Chlamydomonas reinhardtii IDH3 (Isocitrate dehydrogenase, NADP-dependent___(1 of 1) 1.1.1.42) [CHLRE_04g214500v5]

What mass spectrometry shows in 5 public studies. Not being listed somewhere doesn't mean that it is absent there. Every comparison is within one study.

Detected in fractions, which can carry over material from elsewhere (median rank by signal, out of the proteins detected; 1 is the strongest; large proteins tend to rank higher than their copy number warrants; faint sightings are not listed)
• cultured cells, culture medium | rank 79 of 690 (1 study)
• flagella, membrane and matrix | rank 95 of 560 (1 study)
• cilia | rank 220 of 940 (1 study)
• cultured cells, thylakoid membranes | rank 310 of 1300 (1 study)

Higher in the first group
• high light for 24 h vs normal light [Chlamydomonas reinhardtii cells grown photoautotrophically in TP medium (strains CC-124, CC-125 and CC-4375 IFT46::YFP)]: 2.1-fold (n=12)